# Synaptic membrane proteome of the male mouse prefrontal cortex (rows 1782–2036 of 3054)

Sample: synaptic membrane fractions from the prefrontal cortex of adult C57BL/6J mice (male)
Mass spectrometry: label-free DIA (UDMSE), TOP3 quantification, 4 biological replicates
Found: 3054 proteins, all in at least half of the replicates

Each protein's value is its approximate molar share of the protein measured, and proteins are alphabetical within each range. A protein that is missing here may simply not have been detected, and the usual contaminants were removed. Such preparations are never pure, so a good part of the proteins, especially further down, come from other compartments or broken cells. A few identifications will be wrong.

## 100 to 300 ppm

| Symbol | Protein | Annotated in |
| --- | --- | --- |
| Acsf3 | Malonate--CoA ligase ACSF3, mitochondrial | mitochondrion |
| Ankrd26 | Ankyrin repeat domain-containing protein 26 | cytoplasm and cytosol |
| Astn2 | Astrotactin-2 | membrane and perikaryon |
| Atcay | Caytaxin | cell projection and axon |
| Atp1a4 | Sodium/potassium-transporting ATPase subunit alpha-4 | cell membrane |
| Atp5pf | ATP synthase peripheral stalk subunit F6, mitochondrial | mitochondrion |
| Cenpv | Centromere protein V | chromosome and centromere |
| Chp1 | Calcineurin B homologous protein 1 | nucleus and cytoplasm |
| Eif4h | Eukaryotic translation initiation factor 4H | cytoplasm and perinuclear region |
| Kif21a | Kinesin-like protein KIF21A | cytoplasm and cytoskeleton |
| Mpp3 | MAGUK p55 subfamily member 3 | apical cell membrane and cell membrane |
| Naip5 | Baculoviral IAP repeat-containing protein 1e |  |
| Ndufs4 | NADH dehydrogenase [ubiquinone] iron-sulfur protein 4, mitochondrial | mitochondrion |
| Neto1 | Neuropilin and tolloid-like protein 1 | membrane and postsynaptic density membrane |
| Npr1 | Atrial natriuretic peptide receptor 1 | membrane |
| Numbl | Numb-like protein | cytoplasm |
| Pak1 | Serine/threonine-protein kinase PAK 1 | cytoplasm and cell junction |
| Pals2 | Protein PALS2 | membrane |
| Pcmt1 | Protein-L-isoaspartate(D-aspartate) O-methyltransferase | cytoplasm and cytosol |
| Pfn2 | Profilin-2 | cytoplasm and cytoskeleton |
| Pgrmc2 | Membrane-associated progesterone receptor component 2 | membrane and nucleus |
| Pip4k2a | Phosphatidylinositol 5-phosphate 4-kinase type-2 alpha | cell membrane and nucleus |
| Psip1 | PC4 and SFRS1-interacting protein | nucleus |
| Psma4 | Proteasome subunit alpha type-4 | cytoplasm and nucleus |
| Psmc4 | 26S proteasome regulatory subunit 6B | cytoplasm and nucleus |
| Psmc6 | 26S proteasome regulatory subunit 10B | cytoplasm and nucleus |
| Rab3gap2 | Rab3 GTPase-activating protein non-catalytic subunit | cytoplasm and endoplasmic reticulum |
| Rasgrf1 | Ras-specific guanine nucleotide-releasing factor 1 |  |
| Rmnd1 | Required for meiotic nuclear division protein 1 homolog | mitochondrion |
| Sars2 | Serine--tRNA ligase, mitochondrial | mitochondrion |
| Smdt1 | Essential MCU regulator, mitochondrial | mitochondrion |
| Sorcs2 | VPS10 domain-containing receptor SorCS2 | cell membrane and cell projection |
| Spata2l | Spermatogenesis-associated protein 2-like protein |  |
| Spg7 | Mitochondrial inner membrane m-AAA protease component paraplegin | mitochondrion |
| Stub1 | E3 ubiquitin-protein ligase CHIP | cytoplasm and nucleus |
| Trim3 | Tripartite motif-containing protein 3 | cytoplasm and early endosome |
| Vars1 | Valine--tRNA ligase |  |
| Znf365 | Protein ZNF365 | cytoplasm and cytoskeleton |

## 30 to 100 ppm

| Symbol | Description | Annotated in |
| --- | --- | --- |
| Acacb | Acetyl-CoA carboxylase 2 | mitochondrion |
| Acot13 | Acyl-coenzyme A thioesterase 13 | cytoplasm and cytosol |
| Acsf2 | Medium-chain acyl-CoA ligase ACSF2, mitochondrial | mitochondrion |
| Adcy6 | Adenylate cyclase type 6 | cell membrane and cell projection |
| Agpat4 | 1-acyl-sn-glycerol-3-phosphate acyltransferase delta | endoplasmic reticulum |
| Agpat5 | 1-acyl-sn-glycerol-3-phosphate acyltransferase epsilon | endoplasmic reticulum and nucleus |
| Agps | Alkyldihydroxyacetonephosphate synthase, peroxisomal | peroxisome |
| Akap13 | A-kinase anchor protein 13 | cytoplasm and cytosol |
| Aldh9a1 | 4-trimethylaminobutyraldehyde dehydrogenase | cytoplasm and cytosol |
| Ap3m2 | AP-3 complex subunit mu-2 | Golgi and cytoplasmic vesicle membrane |
| Apc2 | Adenomatous polyposis coli protein 2 | cytoplasm and cytoskeleton |
| Apoa1 | Apolipoprotein A-I | secreted |
| Arf6 | ADP-ribosylation factor 6 | cytoplasm and cytosol |
| Arhgap23 | Rho GTPase-activating protein 23 |  |
| Asah1 | Acid ceramidase | lysosome and secreted |
| Atl3 | Atlastin-3 | endoplasmic reticulum |
| Atp2c1 | Calcium-transporting ATPase type 2C member 1 | Golgi |
| Atp6ap1 | V-type proton ATPase subunit S1 | endoplasmic reticulum and cytoplasmic vesicle |
| Bag6 | Large proline-rich protein BAG6 | cytoplasm and cytosol |
| Birc6 | Dual E2 ubiquitin-conjugating enzyme/E3 ubiquitin-protein ligase BIRC6 | Golgi and endosome |
| Brinp1 | BMP/retinoic acid-inducible neural-specific protein 1 | cytoplasm |
| Btbd8 | BTB/POZ domain-containing protein 8 | cell projection and axon |
| Cacna1s | Voltage-dependent L-type calcium channel subunit alpha-1S | cell membrane and sarcolemma |
| Cage1 | Cancer-associated gene 1 protein homolog |  |
| Camk4 | Calcium/calmodulin-dependent protein kinase type IV | cytoplasm and nucleus |
| Cbr1 | Carbonyl reductase [NADPH] 1 | cytoplasm |
| Ccdc18 | Coiled-coil domain-containing protein 18 | cytoplasm and cytoskeleton |
| Ccnb3 | G2/mitotic-specific cyclin-B3 | nucleus |
| Cd38 | ADP-ribosyl cyclase/cyclic ADP-ribose hydrolase 1 | membrane |
| Cdc42ep4 | Cdc42 effector protein 4 | endomembrane system and cytoplasm |
| Cdh11 | Cadherin-11 | cell membrane |
| Celf2 | CUGBP Elav-like family member 2 | nucleus and cytoplasm |
| Cfap58 | Cilia- and flagella-associated protein 58 | cell projection and cilium |
| Clmn | Calmin | membrane and cytoplasm |
| Coa7 | Cytochrome c oxidase assembly factor 7 | mitochondrion |
| Cops4 | COP9 signalosome complex subunit 4 | cytoplasm and nucleus |
| Cpne5 | Copine-5 | perikaryon and cell projection |
| Cpne6 | Copine-6 | cytoplasm and cell membrane |
| Csnk2a1 | Casein kinase II subunit alpha | nucleus |
| Cxadr | Coxsackievirus and adenovirus receptor homolog | cell membrane and basolateral cell membrane |
| Cyria | CYFIP-related Rac1 interactor A | membrane |
| Dcakd | Dephospho-CoA kinase domain-containing protein |  |
| Dclk2 | Serine/threonine-protein kinase DCLK2 | cytoplasm and cytoskeleton |
| Decr1 | 2,4-dienoyl-CoA reductase [(3E)-enoyl-CoA-producing], mitochondrial | mitochondrion |
| Dgkb | Diacylglycerol kinase beta | postsynaptic cell membrane and cell membrane |
| Dhrs7b | Dehydrogenase/reductase SDR family member 7B | endoplasmic reticulum |
| Dnajb2 | DnaJ homolog subfamily B member 2 | cytoplasm and nucleus |
| Dnajb5 | DnaJ homolog subfamily B member 5 |  |
| Dnm2 | Dynamin-2 | cytoplasm and cytoskeleton |
| Dock4 | Dedicator of cytokinesis protein 4 | cell membrane and cytoplasm |
| Dock5 | Dedicator of cytokinesis protein 5 | cytoplasm and cell membrane |
| Efhd2 | EF-hand domain-containing protein D2 | membrane raft |
| Ehd1 | EH domain-containing protein 1 | recycling endosome membrane and early endosome membrane |
| Ehd4 | EH domain-containing protein 4 | early endosome membrane and recycling endosome membrane |
| Eif2s1 | Eukaryotic translation initiation factor 2 subunit 1 | cytoplasm and stress granule |
| Eif2s3x | Eukaryotic translation initiation factor 2 subunit 3, X-linked | cytoplasm and cytosol |
| Elfn1 | Protein ELFN1 | membrane and cell projection |
| Emb | Embigin | cell membrane and synapse |
| Emc1 | ER membrane protein complex subunit 1 | endoplasmic reticulum |
| Epdr1 | Mammalian ependymin-related protein 1 | lysosome and secreted |
| Epha5 | Ephrin type-A receptor 5 | cell membrane and cell projection |
| Ephb2 | Ephrin type-B receptor 2 | cell membrane and cell projection |
| Ephb3 | Ephrin type-B receptor 3 | cell membrane and cell projection |
| Ephx1 | Epoxide hydrolase 1 | microsome membrane and endoplasmic reticulum |
| Epn2 | Epsin-2 | cytoplasm |
| Eprs1 | Bifunctional glutamate/proline--tRNA ligase | cytoplasm and cytosol |
| Eps15l1 | Epidermal growth factor receptor substrate 15-like 1 | cell membrane and nucleus |
| Ero1a | ERO1-like protein alpha | endoplasmic reticulum and Golgi |
| Erp29 | Endoplasmic reticulum resident protein 29 | endoplasmic reticulum and melanosome |
| Evpl | Envoplakin | cell junction and desmosome |
| Exd2 | Exonuclease 3'-5' domain-containing protein 2 | mitochondrion and nucleus |
| Fam210b | Protein FAM210B, mitochondrial | mitochondrion |
| Fam98b | Protein FAM98B | nucleus and cytoplasm |
| Fat4 | Protocadherin Fat 4 | membrane |
| Fdxr | NADPH:adrenodoxin oxidoreductase, mitochondrial | mitochondrion |
| Fhl1 | Four and a half LIM domains protein 1 | cytoplasm and nucleus |
| Fmr1 | Fragile X messenger ribonucleoprotein 1 | cytoplasm and cytoplasmic ribonucleoprotein granule |
| Gcdh | Glutaryl-CoA dehydrogenase, mitochondrial | mitochondrion |
| Gfm1 | Elongation factor G, mitochondrial | mitochondrion |
| Gmfb | Glia maturation factor beta |  |
| Gnat2 | Guanine nucleotide-binding protein G(t) subunit alpha-2 | cell projection and cilium |
| Gpc1 | Glypican-1 | cell membrane and endosome |
| Gpsm1 | G-protein-signaling modulator 1 | cytoplasm and cytosol |
| Grik2 | Glutamate receptor ionotropic, kainate 2 | cell membrane and postsynaptic cell membrane |
| Gripap1 | GRIP1-associated protein 1 | early endosome membrane and recycling endosome membrane |
| Grm1 | Metabotropic glutamate receptor 1 | cell membrane and postsynaptic cell membrane |
| Gstm5 | Glutathione S-transferase Mu 5 | cytoplasm |
| Guf1 | Translation factor Guf1, mitochondrial | mitochondrion |
| H1-2 | Histone H1.2 | nucleus and chromosome |
| H1-4 | Histone H1.4 | nucleus and chromosome |
| H1-5 | Histone H1.5 | nucleus and chromosome |
| H2az2 | Histone H2A.V | nucleus and chromosome |
| Hdhd2 | Haloacid dehalogenase-like hydrolase domain-containing protein 2 |  |
| Hip1r | Huntingtin-interacting protein 1-related protein | cytoplasm and perinuclear region |
| Hivep1 | Zinc finger protein 40 | nucleus |
| Hkdc1 | Hexokinase HKDC1 | cytoplasm and mitochondrion |
| Hnrnpul2 | Heterogeneous nuclear ribonucleoprotein U-like protein 2 | nucleus |
| Hprt1 | Hypoxanthine-guanine phosphoribosyltransferase | cytoplasm |
| Hsd17b11 | Estradiol 17-beta-dehydrogenase 11 | endoplasmic reticulum and lipid droplet |
| Hspa1l | Heat shock 70 kDa protein 1-like |  |
| Idh1 | Isocitrate dehydrogenase [NADP] cytoplasmic | cytoplasm and cytosol |
| Iglon5 | IgLON family member 5 | secreted |
| Impa1 | Inositol monophosphatase 1 | cytoplasm |
| Impact | Protein IMPACT | cytoplasm |
| Isca2 | Iron-sulfur cluster assembly 2 homolog, mitochondrial | mitochondrion |
| Kcna1 | Potassium voltage-gated channel subfamily A member 1 | cell membrane and cell projection |
| Kcnj3 | G protein-activated inward rectifier potassium channel 1 | membrane |
| Kctd8 | BTB/POZ domain-containing protein KCTD8 | presynaptic cell membrane and postsynaptic cell membrane |
| Khdrbs1 | KH domain-containing, RNA-binding, signal transduction-associated protein 1 | nucleus and cytoplasm |
| Kif5b | Kinesin-1 heavy chain | cytoplasm and cytoskeleton |
| Lancl1 | Glutathione S-transferase LANCL1 | cytoplasm and cell membrane |
| Lman2 | Vesicular integral-membrane protein VIP36 | Golgi |
| Lmna | Prelamin-A/C | nucleus and nucleoplasm |
| Lrrc47 | Leucine-rich repeat-containing protein 47 |  |
| Luc7l2 | Putative RNA-binding protein Luc7-like 2 | nucleus and nucleoplasm |
| Lypd1 | Ly6/PLAUR domain-containing protein 1 | cell membrane |
| Macroh2a2 | Core histone macro-H2A.2 | nucleus and chromosome |
| Magi2 | Membrane-associated guanylate kinase, WW and PDZ domain-containing protein 2 | cytoplasm and late endosome |
| Map2k4 | Dual specificity mitogen-activated protein kinase kinase 4 | cytoplasm and nucleus |
| Map3k5 | Mitogen-activated protein kinase kinase kinase 5 | cytoplasm and endoplasmic reticulum |
| Map7d1 | MAP7 domain-containing protein 1 | cytoplasm and cytoskeleton |
| Mapk8ip3 | C-Jun-amino-terminal kinase-interacting protein 3 | cytoplasm and Golgi |
| Mark1 | Serine/threonine-protein kinase MARK1 | cell membrane and cytoplasm |
| Mdga2 | MAM domain-containing glycosylphosphatidylinositol anchor protein 2 | cell membrane |
| Me1 | NADP-dependent malic enzyme | cytoplasm |
| Mfn1 | Mitofusin-1 | mitochondrion |
| Mical3 | [F-actin]-monooxygenase MICAL3 | cytoplasm and cell cortex |
| Mif | Macrophage migration inhibitory factor | secreted and cytoplasm |
| Miga2 | Mitoguardin 2 | mitochondrion |
| Mobp | Myelin-associated oligodendrocyte basic protein | cytoplasm and perinuclear region |
| Mras | Ras-related protein M-Ras | cell membrane |
| Mrpl46 | Large ribosomal subunit protein mL46 | mitochondrion |
| Mrpl9 | Large ribosomal subunit protein bL9m | mitochondrion |
| Mrps18b | Small ribosomal subunit protein mS40 | mitochondrion |
| Mrps21 | Small ribosomal subunit protein bS21m | mitochondrion |
| Mtfp1 | Mitochondrial fission process protein 1 | mitochondrion |
| Myh14 | Myosin-14 |  |
| Myo7b | Unconventional myosin-VIIb | cytoplasm and cytoskeleton |
| Necap1 | Adaptin ear-binding coat-associated protein 1 | cytoplasmic vesicle and clathrin-coated vesicle membrane |
| Nol3 | Nucleolar protein 3 | cytoplasm and mitochondrion |
| Nono | Non-POU domain-containing octamer-binding protein | nucleus and nucleolus |
| Nploc4 | Nuclear protein localization protein 4 homolog | cytoplasm and cytosol |
| Nudt3 | Diphosphoinositol polyphosphate phosphohydrolase 1 | cytoplasm and nucleus |
| Nup133 | Nuclear pore complex protein Nup133 | nucleus and nuclear pore complex |
| Pcyox1l | Prenylcysteine oxidase 1-like | secreted |
| Pdpk1 | 3-phosphoinositide-dependent protein kinase 1 | cytoplasm and nucleus |
| Peak1 | Inactive tyrosine-protein kinase PEAK1 | cytoplasm and cytoskeleton |
| Pex5 | Peroxisomal targeting signal 1 receptor | cytoplasm and cytosol |
| Pin1 | Peptidyl-prolyl cis-trans isomerase NIMA-interacting 1 | nucleus and cytoplasm |
| Pnpt1 | Polyribonucleotide nucleotidyltransferase 1, mitochondrial | cytoplasm and mitochondrion |
| Ppif | Peptidyl-prolyl cis-trans isomerase F, mitochondrial | mitochondrion |
| Ppp1r7 | Protein phosphatase 1 regulatory subunit 7 | nucleus |
| Ppp2r5c | Serine/threonine-protein phosphatase 2A 56 kDa regulatory subunit gamma isoform | nucleus and chromosome |
| Ppp5c | Serine/threonine-protein phosphatase 5 | nucleus and cytoplasm |
| Pptc7 | Protein phosphatase PTC7 homolog | mitochondrion |
| Prkaa2 | 5'-AMP-activated protein kinase catalytic subunit alpha-2 | cytoplasm and nucleus |
| Prpf8 | Pre-mRNA-processing-splicing factor 8 | nucleus |
| Prpsap2 | Phosphoribosyl pyrophosphate synthase-associated protein 2 |  |
| Psma1 | Proteasome subunit alpha type-1 | cytoplasm and nucleus |
| Psmd2 | 26S proteasome non-ATPase regulatory subunit 2 |  |
| Psmd3 | 26S proteasome non-ATPase regulatory subunit 3 |  |
| Psmd4 | 26S proteasome non-ATPase regulatory subunit 4 |  |
| Ptma | Prothymosin alpha | nucleus |
| Rab27b | Ras-related protein Rab-27B | membrane and late endosome |
| Rab3gap1 | Rab3 GTPase-activating protein catalytic subunit | cytoplasm and endoplasmic reticulum |
| Ranbp1 | Ran-specific GTPase-activating protein |  |
| Rasal1 | RasGAP-activating-like protein 1 |  |
| Rpl10l | Large ribosomal subunit protein uL16-like | cytoplasm |
| Rpl29 | Large ribosomal subunit protein eL29 | cytoplasm |
| Rps28 | Small ribosomal subunit protein eS28 | cytoplasm and cytosol |
| Rras2 | Ras-related protein R-Ras2 | cell membrane and Golgi |
| Rrbp1 | Ribosome-binding protein 1 | endoplasmic reticulum |
| Scamp5 | Secretory carrier-associated membrane protein 5 | cell membrane and Golgi |
| Sdk2 | Protein sidekick-2 | cell membrane and synapse |
| Septin4 | Septin-4 | cytoplasm and cell projection |
| Skint5 | Selection and upkeep of intraepithelial T-cells protein 5 | membrane |
| Slc25a19 | Mitochondrial thiamine pyrophosphate carrier | mitochondrion |
| Slc27a4 | Long-chain fatty acid transport protein 4 | endoplasmic reticulum |
| Slc4a3 | Anion exchange protein 3 | cell membrane |
| Slc9a7 | Sodium/hydrogen exchanger 7 | Golgi and recycling endosome membrane |
| Snrnp200 | U5 small nuclear ribonucleoprotein 200 kDa helicase | nucleus |
| Snrpd1 | Small nuclear ribonucleoprotein Sm D1 | cytoplasm and cytosol |
| Sorl1 | Sortilin-related receptor | Golgi and endosome membrane |
| Spag17 | Sperm-associated antigen 17 | cytoplasm and cytoskeleton |
| Speg | Striated muscle-specific serine/threonine-protein kinase | nucleus |
| Spg11 | Spatacsin | cytoplasm and cytosol |
| Sphkap | A-kinase anchor protein SPHKAP | cytoplasm |
| Sqor | Sulfide:quinone oxidoreductase, mitochondrial | mitochondrion |
| Src | Proto-oncogene tyrosine-protein kinase Src | cell membrane and mitochondrion |
| Srsf2 | Serine/arginine-rich splicing factor 2 | nucleus and nucleoplasm |
| Srsf3 | Serine/arginine-rich splicing factor 3 | nucleus and cytoplasm |
| Stx6 | Syntaxin-6 | Golgi and recycling endosome membrane |
| Stx8 | Syntaxin-8 | membrane |
| Suclg2 | Succinate--CoA ligase [GDP-forming] subunit beta, mitochondrial | mitochondrion |
| Supv3l1 | ATP-dependent RNA helicase SUPV3L1, mitochondrial | nucleus and mitochondrion |
| Tbc1d10b | TBC1 domain family member 10B | cytoplasm |
| Tbrg4 | FAST kinase domain-containing protein 4 | mitochondrion |
| Tenm2 | Teneurin-2 | cell membrane and presynaptic cell membrane |
| Them6 | Protein THEM6 | secreted |
| Thop1 | Thimet oligopeptidase | cytoplasm |
| Tmem33 | Transmembrane protein 33 | endoplasmic reticulum and melanosome |
| Tmx1 | Thioredoxin-related transmembrane protein 1 | endoplasmic reticulum and mitochondrion |
| Tnks1bp1 | 182 kDa tankyrase-1-binding protein | nucleus and cytoplasm |
| Tpd52l2 | Tumor protein D54 |  |
| Tspan9 | Tetraspanin-9 | membrane |
| Ttc3 | E3 ubiquitin-protein ligase TTC3 | nucleus and cytoplasm |
| Twf2 | Twinfilin-2 | cytoplasm and cytoskeleton |
| Ubqln2 | Ubiquilin-2 | cytoplasm and nucleus |
| Ubxn6 | UBX domain-containing protein 6 | cytoplasm and cytosol |
| Usp24 | Ubiquitin carboxyl-terminal hydrolase 24 |  |
| Usp9x | Ubiquitin carboxyl-terminal hydrolase 9X | cytoplasm and cytosol |
| Vps13c | Intermembrane lipid transfer protein VPS13C | mitochondrion and lipid droplet |
| Vps29 | Vacuolar protein sorting-associated protein 29 | cytoplasm and membrane |
| Vps52 | Vacuolar protein sorting-associated protein 52 homolog | Golgi and endosome membrane |
| Vps53 | Vacuolar protein sorting-associated protein 53 homolog | Golgi and endosome membrane |
| Wasf3 | Actin-binding protein WASF3 | cytoplasm and cytoskeleton |
| Zdhhc5 | Palmitoyltransferase ZDHHC5 | cell membrane |